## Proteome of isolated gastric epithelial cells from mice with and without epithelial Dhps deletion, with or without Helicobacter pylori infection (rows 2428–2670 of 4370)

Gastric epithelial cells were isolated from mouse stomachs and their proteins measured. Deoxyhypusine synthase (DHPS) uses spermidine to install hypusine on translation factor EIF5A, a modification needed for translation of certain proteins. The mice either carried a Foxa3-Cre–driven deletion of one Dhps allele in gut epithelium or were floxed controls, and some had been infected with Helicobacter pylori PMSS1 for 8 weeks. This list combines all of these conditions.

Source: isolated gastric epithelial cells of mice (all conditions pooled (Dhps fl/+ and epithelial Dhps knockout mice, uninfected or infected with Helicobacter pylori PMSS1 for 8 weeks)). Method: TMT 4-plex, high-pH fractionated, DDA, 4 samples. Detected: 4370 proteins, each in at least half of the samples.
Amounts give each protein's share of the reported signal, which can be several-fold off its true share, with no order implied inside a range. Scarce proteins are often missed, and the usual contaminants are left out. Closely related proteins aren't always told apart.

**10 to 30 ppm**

| symbol | accession | name |
| --- | --- | --- |
| A4gnt | Q14BT6 | Alpha-1,4-N-acetylglucosaminyltransferase |
| Abcb6 | Q9DC29 | ATP-binding cassette sub-family B member 6 |
| Ablim1 | Q8K4G5 | Actin-binding LIM protein 1 |
| Acot7 | Q91V12 | Cytosolic acyl coenzyme A thioester hydrolase |
| Actl6a | Q9Z2N8 | Actin-like protein 6A |
| Adprs | Q8CG72 | ADP-ribosylhydrolase ARH3 |
| Agpat5 | Q9D1E8 | 1-acyl-sn-glycerol-3-phosphate acyltransferase epsilon |
| Ahctf1 | Q8CJF7 | Protein ELYS |
| Akap8 | Q9DBR0 | A-kinase anchor protein 8 |
| Akap9 | Q70FJ1 | A-kinase anchor protein 9 |
| Aldh1a7 | O35945 | Aldehyde dehydrogenase, cytosolic 1 |
| Alg9 | Q8VDI9 | Alpha-1,2-mannosyltransferase ALG9 |
| Appl1 | Q8K3H0 | DCC-interacting protein 13-alpha |
| Aqr | Q8CFQ3 | RNA helicase aquarius |
| Ascc3 | E9PZJ8 | Activating signal cointegrator 1 complex subunit 3 |
| Aspscr1 | Q8VBT9 | Tether containing UBX domain for GLUT4 |
| Atg7 | Q9D906 | Ubiquitin-like modifier-activating enzyme ATG7 |
| Atp5pf | P97450 | ATP synthase peripheral stalk subunit F6, mitochondrial |
| Atpaf1 | Q811I0 | ATP synthase mitochondrial F1 complex assembly factor 1 |
| Babam1 | Q3UI43 | BRISC and BRCA1-A complex member 1 |
| Babam2 | Q8K3W0 | BRISC and BRCA1-A complex member 2 |
| Bace2 | Q9JL18 | Beta-secretase 2 |
| Bri3bp | Q8BXV2 | BRI3-binding protein |
| Cab39l | Q9DB16 | Calcium-binding protein 39-like |
| Carm1 | Q9WVG6 | Histone-arginine methyltransferase CARM1 |
| Cbx5 | Q61686 | Chromobox protein homolog 5 |
| Ccar1 | Q8CH18 | Cell division cycle and apoptosis regulator protein 1 |
| Cdk18 | Q04899 | Cyclin-dependent kinase 18 |
| Ces1d | Q8VCT4 | Carboxylesterase 1D |
| Chpt1 | Q8C025 | Cholinephosphotransferase 1 |
| Ciapin1 | Q8WTY4 | Anamorsin |
| Clasp1 | Q80TV8 | CLIP-associating protein 1 |
| Cnot10 | Q8BH15 | CCR4-NOT transcription complex subunit 10 |
| Cog5 | Q8C0L8 | Conserved oligomeric Golgi complex subunit 5 |
| Cog6 | Q8R3I3 | Conserved oligomeric Golgi complex subunit 6 |
| Cops7a | Q9CZ04 | COP9 signalosome complex subunit 7a |
| Cox14 | Q8BH51 | Cytochrome c oxidase assembly protein COX14 |
| Cpsf1 | Q9EPU4 | Cleavage and polyadenylation specificity factor subunit 1 |
| Cpsf7 | Q8BTV2 | Cleavage and polyadenylation specificity factor subunit 7 |
| Csnk1d | Q9DC28 | Casein kinase I isoform delta |
| Ctbp1 | O88712 | C-terminal-binding protein 1 |
| Cyp2c55 | Q9D816 | Cytochrome P450 2C55 |
| Dctn4 | Q8CBY8 | Dynactin subunit 4 |
| Ddx18 | Q8K363 | ATP-dependent RNA helicase DDX18 |
| Derl1 | Q99J56 | Derlin-1 |
| Dgat1 | Q9Z2A7 | Diacylglycerol O-acyltransferase 1 |
| Dhrs3 | O88876 | Short-chain dehydrogenase/reductase 3 |
| Dnajb12 | Q9QYI4 | DnaJ homolog subfamily B member 12 |
| Dnmt1 | P13864 | DNA (cytosine-5)-methyltransferase 1 |
| Ece1 | Q4PZA2 | Endothelin-converting enzyme 1 |
| Ecsit | Q9QZH6 | Evolutionarily conserved signaling intermediate in Toll pathway, mitochondrial |
| Edc4 | Q3UJB9 | Enhancer of mRNA-decapping protein 4 |
| Edem3 | Q2HXL6 | ER degradation-enhancing alpha-mannosidase-like protein 3 |
| Efemp1 | Q8BPB5 | EGF-containing fibulin-like extracellular matrix protein 1 |
| Eif4e2 | Q8BMB3 | Eukaryotic translation initiation factor 4E type 2 |
| Elmo3 | Q8BYZ7 | Engulfment and cell motility protein 3 |
| Elp2 | Q91WG4 | Elongator complex protein 2 |
| Eml1 | Q05BC3 | Echinoderm microtubule-associated protein-like 1 |
| Epn3 | Q91W69 | Epsin-3 |
| Ero1b | Q8R2E9 | ERO1-like protein beta |
| Esrp2 | Q8K0G8 | Epithelial splicing regulatory protein 2 |
| Farp2 | Q91VS8 | FERM, ARHGEF and pleckstrin domain-containing protein 2 |
| Fbln1 | Q08879 | Fibulin-1 |
| Fdx1 | P46656 | Adrenodoxin, mitochondrial |
| Fnbp1l | Q8K012 | Formin-binding protein 1-like |
| Glb1 | P23780 | Beta-galactosidase |
| Gltp | Q9JL62 | Glycolipid transfer protein |
| Gnpat | P98192 | Dihydroxyacetone phosphate acyltransferase |
| Gopc | Q8BH60 | Golgi-associated PDZ and coiled-coil motif-containing protein |
| Gphn | Q8BUV3 | Gephyrin |
| Gstm3 | P19639 | Glutathione S-transferase Mu 3 |
| Gstt2 | Q61133 | Glutathione S-transferase theta-2 |
| Gyg1 | Q9R062 | Glycogenin-1 |
| Gys1 | Q9Z1E4 | Glycogen [starch] synthase, muscle |
| Hdhd2 | Q3UGR5 | Haloacid dehalogenase-like hydrolase domain-containing protein 2 |
| Helz2 | E9QAM5 | 3'-5' exoribonuclease HELZ2 |
| Hmgn3 | Q9DCB1 | High mobility group nucleosome-binding domain-containing protein 3 |
| Hnrnpdl | Q9Z130 | Heterogeneous nuclear ribonucleoprotein D-like |
| Hs2st1 | Q8R3H7 | Heparan sulfate 2-O-sulfotransferase 1 |
| Iba57 | Q8CAK1 | Iron-sulfur cluster assembly factor IBA57, mitochondrial |
| Ifngr1 | P15261 | Interferon gamma receptor 1 |
| Igbp1 | Q61249 | Immunoglobulin-binding protein 1 |
| Iigp1 | Q9QZ85 | Interferon-inducible GTPase 1 |
| Ikbkb | O88351 | Inhibitor of nuclear factor kappa-B kinase subunit beta |
| Ints3 | Q7TPD0 | Integrator complex subunit 3 |
| Ints7 | Q7TQK1 | Integrator complex subunit 7 |
| Ipo11 | Q8K2V6 | Importin-11 |
| Ipo4 | Q8VI75 | Importin-4 |
| Itgb6 | Q9Z0T9 | Integrin beta-6 |
| Itih1 | Q61702 | Inter-alpha-trypsin inhibitor heavy chain H1 |
| Jagn1 | Q5XKN4 | Protein jagunal homolog 1 |
| Kcnj16 | Q9Z307 | Inward rectifier potassium channel 16 |
| Kdm1a | Q6ZQ88 | Lysine-specific histone demethylase 1A |
| Kif16b | B1AVY7 | Kinesin-like protein KIF16B |
| Kif21a | Q9QXL2 | Kinesin-like protein KIF21A |
| Krr1 | Q8BGA5 | KRR1 small subunit processome component homolog |
| Lamtor2 | Q9JHS3 | Ragulator complex protein LAMTOR2 |
| Lamtor3 | O88653 | Ragulator complex protein LAMTOR3 |
| Lonp2 | Q9DBN5 | Lon protease homolog 2, peroxisomal |
| Lsm2 | O35900 | U6 snRNA-associated Sm-like protein LSm2 |
| Ly6d | P35459 | Lymphocyte antigen 6D |
| Lyrm4 | Q8K215 | LYR motif-containing protein 4 |
| Man1a2 | P39098 | Mannosyl-oligosaccharide 1,2-alpha-mannosidase IB |
| Map3k20 | Q9ESL4 | Mitogen-activated protein kinase kinase kinase 20 |
| Map3k5 | O35099 | Mitogen-activated protein kinase kinase kinase 5 |
| Mboat1 | Q8BH98 | Membrane-bound glycerophospholipid O-acyltransferase 1 |
| Mcat | Q8R3F5 | Malonyl-CoA-acyl carrier protein transacylase, mitochondrial |
| Mdp1 | Q9D967 | Magnesium-dependent phosphatase 1 |
| Mfge8 | P21956 | Lactadherin |
| Mfsd10 | Q9D2V8 | Major facilitator superfamily domain-containing protein 10 |
| Mix23 | Q8R3Q6 | Protein MIX23 |
| Mob4 | Q6PEB6 | MOB-like protein phocein |
| Mpp1 | P70290 | 55 kDa erythrocyte membrane protein |
| Mrpl10 | Q3TBW2 | Large ribosomal subunit protein uL10m |
| Mrpl18 | Q9CQL5 | Large ribosomal subunit protein uL18m |
| Mrpl43 | Q99N89 | Large ribosomal subunit protein mL43 |
| Mrpl46 | Q9EQI8 | Large ribosomal subunit protein mL46 |
| Mrpl47 | Q8K2Y7 | Large ribosomal subunit protein uL29m |
| Mrps18a | Q99N85 | Large ribosomal subunit protein mL66 |
| Mrps18b | Q99N84 | Small ribosomal subunit protein mS40 |
| Msh6 | P54276 | DNA mismatch repair protein Msh6 |
| Mt1 | P02802 | Metallothionein-1 |
| Mt2 | P02798 | Metallothionein-2 |
| Mul1 | Q8VCM5 | Mitochondrial ubiquitin ligase activator of NFKB 1 |
| Naa10 | Q9QY36 | N-alpha-acetyltransferase 10 |
| Nacc1 | Q7TSZ8 | Nucleus accumbens-associated protein 1 |
| Ndc1 | Q8VCB1 | Nucleoporin NDC1 |
| Nelfb | Q8C4Y3 | Negative elongation factor B |
| Nfu1 | Q9QZ23 | NFU1 iron-sulfur cluster scaffold homolog, mitochondrial |
| Nifk | Q91VE6 | MKI67 FHA domain-interacting nucleolar phosphoprotein |
| Nme1 | P15532 | Nucleoside diphosphate kinase A |
| Nosip | Q9D6T0 | Nitric oxide synthase-interacting protein |
| Nubpl | Q9CWD8 | Iron-sulfur cluster transfer protein NUBPL |
| Nudcd1 | Q6PIP5 | NudC domain-containing protein 1 |
| Numb | Q9QZS3 | Protein numb homolog |
| Nup188 | Q6ZQH8 | Nucleoporin NUP188 |
| Nup37 | Q9CWU9 | Nucleoporin Nup37 |
| Ocln | Q61146 | Occludin |
| Opa3 | Q505D7 | Optic atrophy 3 protein homolog |
| Osbpl9 | A2A8Z1 | Oxysterol-binding protein-related protein 9 |
| P01864 | P01864 | Ig gamma-2A chain C region secreted form |
| P2rx4 | Q9JJX6 | P2X purinoceptor 4 |
| Pam16 | Q9CQV1 | Mitochondrial import inner membrane translocase subunit TIM16 |
| Parp3 | Q3ULW8 | Protein mono-ADP-ribosyltransferase PARP3 |
| Patj | Q63ZW7 | InaD-like protein |
| Pcm1 | Q9R0L6 | Pericentriolar material 1 protein |
| Pcna | P17918 | Proliferating cell nuclear antigen |
| Pdcl3 | Q8BVF2 | Phosducin-like protein 3 |
| Pdlim3 | O70209 | PDZ and LIM domain protein 3 |
| Pdlim4 | P70271 | PDZ and LIM domain protein 4 |
| Pex16 | Q91XC9 | Peroxisomal membrane protein PEX16 |
| Pfas | Q5SUR0 | Phosphoribosylformylglycinamidine synthase |
| Pfkfb2 | P70265 | 6-phosphofructo-2-kinase/fructose-2,6-bisphosphatase 2 |
| Pgls | Q9CQ60 | 6-phosphogluconolactonase |
| Pgm5 | Q8BZF8 | Phosphoglucomutase-like protein 5 |
| Pigu | Q8K358 | GPI-anchor transamidase component PIGU |
| Pik3c2a | Q61194 | Phosphatidylinositol 4-phosphate 3-kinase C2 domain-containing subunit alpha |
| Pklr | P53657 | Pyruvate kinase PKLR |
| Plg | P20918 | Plasminogen |
| Pllp | Q9DCU2 | Plasmolipin |
| Plpp2 | Q9DAX2 | Phospholipid phosphatase 2 |
| Pnliprp2 | P17892 | Pancreatic lipase-related protein 2 |
| Polr2g | P62488 | DNA-directed RNA polymerase II subunit RPB7 |
| Ppie | Q9QZH3 | Peptidyl-prolyl cis-trans isomerase E |
| Ppp1r21 | Q3TDD9 | Protein phosphatase 1 regulatory subunit 21 |
| Ppp2ca | P63330 | Serine/threonine-protein phosphatase 2A catalytic subunit alpha isoform |
| Ppp2r5e | Q61151 | Serine/threonine-protein phosphatase 2A 56 kDa regulatory subunit epsilon isoform |
| Ppp5c | Q60676 | Serine/threonine-protein phosphatase 5 |
| Ppp6r3 | Q922D4 | Serine/threonine-protein phosphatase 6 regulatory subunit 3 |
| Prg2 | Q61878 | Bone marrow proteoglycan |
| Prkacb | P68181 | cAMP-dependent protein kinase catalytic subunit beta |
| Psmb3 | Q9R1P1 | Proteasome subunit beta type-3 |
| Ptma | P26350 | Prothymosin alpha |
| Ptp4a2 | O70274 | Protein tyrosine phosphatase type IVA 2 |
| Pxn | Q8VI36 | Paxillin |
| Q6PIU9 | Q6PIU9 | Uncharacterized protein FLJ45252 homolog |
| Q8VE95 | Q8VE95 | UPF0598 protein C8orf82 homolog |
| Qsox2 | Q3TMX7 | Sulfhydryl oxidase 2 |
| Rae1 | Q8C570 | mRNA export factor |
| Raver1 | Q9CW46 | Ribonucleoprotein PTB-binding 1 |
| Rida | P52760 | 2-iminobutanoate/2-iminopropanoate deaminase |
| Ripk1 | Q60855 | Receptor-interacting serine/threonine-protein kinase 1 |
| Rnf121 | Q8R1Z9 | E3 ubiquitin ligase Rnf121 |
| Rprd1b | Q9CSU0 | Regulation of nuclear pre-mRNA domain-containing protein 1B |
| Sec24a | Q3U2P1 | Protein transport protein Sec24A |
| Selenot | P62342 | Thioredoxin reductase-like selenoprotein T |
| Sfn | O70456 | 14-3-3 protein sigma |
| Sh3bgrl3 | Q91VW3 | SH3 domain-binding glutamic acid-rich-like protein 3 |
| Sh3glb2 | Q8R3V5 | Endophilin-B2 |
| Sigmar1 | O55242 | Sigma non-opioid intracellular receptor 1 |
| Sin3a | Q60520 | Paired amphipathic helix protein Sin3a |
| Sirt2 | Q8VDQ8 | NAD-dependent protein deacetylase sirtuin-2 |
| Slc35g1 | Q8BY79 | Solute carrier family 35 member G1 |
| Slc38a10 | Q5I012 | Solute carrier family 38 member 10 |
| Slco2a1 | Q9EPT5 | Solute carrier organic anion transporter family member 2A1 |
| Smarcb1 | Q9Z0H3 | SWI/SNF-related matrix-associated actin-dependent regulator of chromatin subfamily B member 1 |
| Smc2 | Q8CG48 | Structural maintenance of chromosomes protein 2 |
| Smchd1 | Q6P5D8 | Structural maintenance of chromosomes flexible hinge domain-containing protein 1 |
| Snrpg | P62309 | Small nuclear ribonucleoprotein G |
| Sntb2 | Q61235 | Beta-2-syntrophin |
| Spryd7 | Q3TFQ1 | SPRY domain-containing protein 7 |
| Srd5a3 | Q9WUP4 | Polyprenal reductase |
| Srm | Q64674 | Spermidine synthase |
| Srpk1 | O70551 | SRSF protein kinase 1 |
| Srsf2 | Q62093 | Serine/arginine-rich splicing factor 2 |
| Stk25 | Q9Z2W1 | Serine/threonine-protein kinase 25 |
| Strip1 | Q8C079 | Striatin-interacting protein 1 |
| Stx18 | Q8VDS8 | Syntaxin-18 |
| Styk1 | Q6J9G1 | Tyrosine-protein kinase STYK1 |
| Syp | Q62277 | Synaptophysin |
| Tbl3 | Q8C4J7 | Transducin beta-like protein 3 |
| Tefm | Q5SSK3 | Transcription elongation factor, mitochondrial |
| Tgtp2 | Q3T9E4 | T-cell-specific guanine nucleotide triphosphate-binding protein 2 |
| Tiprl | Q8BH58 | TIP41-like protein |
| Tmem135 | Q9CYV5 | Transmembrane protein 135 |
| Tmem167a | Q9CR64 | Protein kish-A |
| Tmem186 | Q9CR76 | Transmembrane protein 186 |
| Trappc12 | Q8K2L8 | Trafficking protein particle complex subunit 12 |
| Trappc2 | Q9CQP2 | Trafficking protein particle complex subunit 2 |
| Trim16 | Q99PP9 | Tripartite motif-containing protein 16 |
| Trim50 | Q810I2 | E3 ubiquitin-protein ligase TRIM50 |
| Trip10 | Q8CJ53 | Cdc42-interacting protein 4 |
| Tsg101 | Q61187 | Tumor susceptibility gene 101 protein |
| Twf2 | Q9Z0P5 | Twinfilin-2 |
| Txn2 | P97493 | Thioredoxin, mitochondrial |
| Uap1l1 | Q3TW96 | UDP-N-acetylhexosamine pyrophosphorylase-like protein 1 |
| Uba3 | Q8C878 | NEDD8-activating enzyme E1 catalytic subunit |
| Utp14a | Q640M1 | U3 small nucleolar RNA-associated protein 14 homolog A |
| Utp15 | Q8C7V3 | U3 small nucleolar RNA-associated protein 15 homolog |
| Utp3 | Q9JI13 | Something about silencing protein 10 |
| Vps26a | P40336 | Vacuolar protein sorting-associated protein 26A |
| Vps26b | Q8C0E2 | Vacuolar protein sorting-associated protein 26B |
| Vps4a | Q8VEJ9 | Vacuolar protein sorting-associated protein 4A |
| Vps52 | Q8C754 | Vacuolar protein sorting-associated protein 52 homolog |
| Vta1 | Q9CR26 | Vacuolar protein sorting-associated protein VTA1 homolog |
| Wbp2 | P97765 | WW domain-binding protein 2 |
| Wdr12 | Q9JJA4 | Ribosome biogenesis protein WDR12 |
| Wdr3 | Q8BHB4 | WD repeat-containing protein 3 |
| Wdr5 | P61965 | WD repeat-containing protein 5 |
| Wls | Q6DID7 | Protein wntless homolog |
| Zc3h18 | Q0P678 | Zinc finger CCCH domain-containing protein 18 |
| Zfpl1 | Q9DB43 | Zinc finger protein-like 1 |
| Zg16 | Q8K0C5 | Zymogen granule membrane protein 16 |